== Proximity labelling (BioID) of GTPBP8 in mitochondria of human HEK293 cells ==

GTPBP8 is a mitochondrial GTP-binding protein and the human relative of bacterial EngB, which helps assemble the large ribosomal subunit. Its fusion to the promiscuous biotin ligase BirA* was expressed from an inducible locus in HEK293 Flp-In T-REx cells given biotin. Biotinylated proteins were then captured on streptavidin from isolated mitochondria. The comparison is against BirA* carrying only a mitochondrial targeting sequence, so proteins enriched with GTPBP8 are candidates for lying close to it inside mitochondria.

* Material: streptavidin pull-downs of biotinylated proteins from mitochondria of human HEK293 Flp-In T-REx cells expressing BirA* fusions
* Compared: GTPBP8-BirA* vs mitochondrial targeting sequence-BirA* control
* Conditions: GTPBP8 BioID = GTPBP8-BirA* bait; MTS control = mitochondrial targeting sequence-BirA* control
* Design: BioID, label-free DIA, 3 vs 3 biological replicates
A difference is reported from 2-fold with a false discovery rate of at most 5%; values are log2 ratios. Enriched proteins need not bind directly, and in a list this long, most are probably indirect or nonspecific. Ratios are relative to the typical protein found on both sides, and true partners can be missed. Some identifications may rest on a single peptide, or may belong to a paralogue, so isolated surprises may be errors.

Of 812 proteins compared, 103 were enriched.

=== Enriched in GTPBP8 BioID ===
* GTPBP8 (GTP-binding protein 8) — +7.6
* MRPL9 (Large ribosomal subunit protein bL9m) — +5.8
* USP30 (Ubiquitin carboxyl-terminal hydrolase 30) — +4.9
* TOMM20 (Mitochondrial import receptor subunit TOM20 homolog) — +4.2
* TRAK1 (Trafficking kinesin-binding protein 1) — +4.0
* MRPL37 (Large ribosomal subunit protein mL37) — +3.9
* FKBP8 (Peptidyl-prolyl cis-trans isomerase FKBP8) — +3.7
* MTIF2 (Translation initiation factor IF-2, mitochondrial) — +3.4
* TOMM5 (Mitochondrial import receptor subunit TOM5 homolog) — +3.4
* THNSL1 (Threonine synthase-like 1) — +3.4
* MRPL28 (Large ribosomal subunit protein bL28m) — +3.2
* CLPP (ATP-dependent Clp protease proteolytic subunit, mitochondrial) — +3.2
* DDX28 (Probable ATP-dependent RNA helicase DDX28) — +3.2
* SPIRE1 (Protein spire homolog 1) — +3.2
* PREPL (Prolyl endopeptidase-like) — +3.1
* AFG3L2 (Mitochondrial inner membrane m-AAA protease component AFG3L2) — +3.1
* MTARC2 (Mitochondrial amidoxime reducing component 2) — +3.1
* EARS2 (Nondiscriminating glutamyl-tRNA synthetase EARS2, mitochondrial) — +3.0
* MRS2 (Magnesium transporter MRS2 homolog, mitochondrial) — +3.0
* METTL15 (12S rRNA N(4)-cytidine methyltransferase METTL15) — +3.0
* MRM3 (rRNA methyltransferase 3, mitochondrial) — +3.0
* IMMT (MICOS complex subunit MIC60) — +3.0
* GRPEL2 (GrpE protein homolog 2, mitochondrial) — +2.8
* MRPS30 (Large ribosomal subunit protein mL65) — +2.8
* PRR11 (Proline-rich protein 11) — +2.7
* MRPL3 (Large ribosomal subunit protein uL3m) — +2.6
* MRRF (Ribosome-recycling factor, mitochondrial) — +2.5
* DNAJA3 (DnaJ homolog subfamily A member 3, mitochondrial) — +2.5
* YARS2 (Tyrosine--tRNA ligase, mitochondrial) — +2.5
* PITRM1 (Presequence protease, mitochondrial) — +2.5
* MTRF1 (Peptide chain release factor 1, mitochondrial) — +2.4
* FUNDC2 (FUN14 domain-containing protein 2) — +2.4
* MTFR1 (Mitochondrial fission regulator 1) — +2.4
* HSPA9 (Stress-70 protein, mitochondrial) — +2.4
* RPUSD3 (Mitochondrial mRNA pseudouridine synthase RPUSD3) — +2.4
* GFM2 (Ribosome-releasing factor 2, mitochondrial) — +2.4
* LYPLAL1 (Lysophospholipase-like protein 1) — +2.3
* LARS2 (Leucine--tRNA ligase, mitochondrial) — +2.3
* TOMM40 (Mitochondrial import receptor subunit TOM40 homolog) — +2.3
* PDHX (Pyruvate dehydrogenase protein X component, mitochondrial) — +2.3
* ALDH18A1 (Delta-1-pyrroline-5-carboxylate synthase) — +2.3
* MRPS5 (Small ribosomal subunit protein uS5m) — +2.3
* EXD2 (Exonuclease 3'-5' domain-containing protein 2) — +2.2
* ALDH1B1 (Aldehyde dehydrogenase X, mitochondrial) — +2.2
* SLC30A9 (Proton-coupled zinc antiporter SLC30A9, mitochondrial) — +2.2
* OAT (Ornithine aminotransferase, mitochondrial) — +2.2
* MRPL47 (Large ribosomal subunit protein uL29m) — +2.2
* MRPL19 (Large ribosomal subunit protein bL19m) — +2.1
* HARS2 (Histidine--tRNA ligase, mitochondrial) — +2.1
* PHB2 (Prohibitin-2) — +2.1
* MTHFD1L (Monofunctional C1-tetrahydrofolate synthase, mitochondrial) — +2.1
* CDK5RAP1 (Mitochondrial tRNA methylthiotransferase CDK5RAP1) — +2.1
* PHB1 (Prohibitin 1) — +2.0
* MRPL30 (Large ribosomal subunit protein uL30m) — +2.0
* UQCRC1 (Cytochrome b-c1 complex subunit 1, mitochondrial) — +2.0
* GFM1 (Elongation factor G, mitochondrial) — +2.0
* MRPS26 (Small ribosomal subunit protein mS26) — +2.0
* GTPBP10 (GTP-binding protein 10) — +2.0
* NME4 (Nucleoside diphosphate kinase, mitochondrial) — +2.0
* NDUFS2 (NADH dehydrogenase [ubiquinone] iron-sulfur protein 2, mitochondrial) — +2.0
* VARS2 (Valine--tRNA ligase, mitochondrial) — +2.0
* AIFM1 (Apoptosis-inducing factor 1, mitochondrial) — +2.0
* IDH3B (Isocitrate dehydrogenase [NAD] subunit beta, mitochondrial) — +2.0
* MTPAP (Poly(A) RNA polymerase, mitochondrial) — +1.9
* DHX30 (ATP-dependent RNA helicase DHX30) — +1.9
* CLPX (ATP-dependent clpX-like chaperone, mitochondrial) — +1.9
* ME2 (NAD-dependent malic enzyme, mitochondrial) — +1.9
* NDUFAF1 (Complex I intermediate-associated protein 30, mitochondrial) — +1.9
* TOP3A (DNA topoisomerase 3-alpha) — +1.9
* IARS2 (Isoleucine--tRNA ligase, mitochondrial) — +1.9
* BCKDHA (2-oxoisovalerate dehydrogenase subunit alpha, mitochondrial) — +1.9
* POLRMT (DNA-directed RNA polymerase, mitochondrial) — +1.9
* MRPL46 (Large ribosomal subunit protein mL46) — +1.9
* TIMM50 (Mitochondrial import inner membrane translocase subunit TIM50) — +1.9
* AKAP1 (A-kinase anchor protein 1, mitochondrial) — +1.8
* UQCRFS1 (Cytochrome b-c1 complex subunit Rieske, mitochondrial) — +1.8
* GTPBP3 (5-taurinomethyluridine-[tRNA] synthase subunit GTPB3, mitochondrial) — +1.8
* NDUFA10 (NADH dehydrogenase [ubiquinone] 1 alpha subcomplex subunit 10, mitochondrial) — +1.8
* MACROD1 (ADP-ribose glycohydrolase MACROD1) — +1.8
* NDUFS1 (NADH-ubiquinone oxidoreductase 75 kDa subunit, mitochondrial) — +1.8
* OPA1 (Dynamin-like 120 kDa protein, mitochondrial) — +1.8
* MRPS9 (Small ribosomal subunit protein uS9m) — +1.8
* ATP5F1C (ATP synthase F(1) complex subunit gamma, mitochondrial) — +1.7
* MRPL45 (Large ribosomal subunit protein mL45) — +1.7
* TSFM (Elongation factor Ts, mitochondrial) — +1.7
* MMAB (Corrinoid adenosyltransferase MMAB) — +1.7
* LONP1 (Lon protease homolog, mitochondrial) — +1.7
* MRPS10 (Small ribosomal subunit protein uS10m) — +1.7
* TRAP1 (Heat shock protein 75 kDa, mitochondrial) — +1.7
* GUF1 (Translation factor GUF1, mitochondrial) — +1.7
* PDHA1 (Pyruvate dehydrogenase E1 component subunit alpha, somatic form, mitochondrial) — +1.6
* DARS2 (Aspartate--tRNA ligase, mitochondrial) — +1.6
* COQ8B (Atypical kinase COQ8B, mitochondrial) — +1.6
* ATAD3A (ATPase family AAA domain-containing protein 3A) — +1.6
* GRPEL1 (GrpE protein homolog 1, mitochondrial) — +1.6
* MAVS (Mitochondrial antiviral-signaling protein) — +1.6
* ALDH6A1 (Methylmalonate-semialdehyde/malonate-semialdehyde dehydrogenase [acylating], mitochondrial) — +1.5
* TFAM (Transcription factor A, mitochondrial) — +1.4
* CARS2 (Probable cysteine--tRNA ligase, mitochondrial) — +1.3
* ETFA (Electron transfer flavoprotein subunit alpha, mitochondrial) — +1.2
* MRPL24 (Large ribosomal subunit protein uL24m) — +1.2
* ATAD1 (Outer mitochondrial transmembrane helix translocase) — +1.1

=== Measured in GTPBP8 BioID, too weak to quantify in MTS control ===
* MRPS18A (Large ribosomal subunit protein mL66) — 3/3 replicates

Large-subunit mitoribosomal proteins (bL9m, mL37, bL28m, uL3m) rise with GTPBP8, along with the assembly factors DDX28 and MRM3 and the translation initiation factor MTIF2. Outer-membrane and surface proteins such as TOM20, TOM5, USP30, FKBP8 and TRAK1 are also enriched. These may have been labelled while the fusion was being imported rather than reflecting partners of the mature protein.